## Danio rerio AP-2 complex subunit mu-A (ap2m1a) [Q6NWK2]

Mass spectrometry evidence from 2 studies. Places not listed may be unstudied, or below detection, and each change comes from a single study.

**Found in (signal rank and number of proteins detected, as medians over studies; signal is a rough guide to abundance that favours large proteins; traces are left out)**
- liver | rank 880 of 5200 (1 study)
- atrium | rank 970 of 5300 (1 study)
- ventricle | rank 1000 of 5000 (1 study)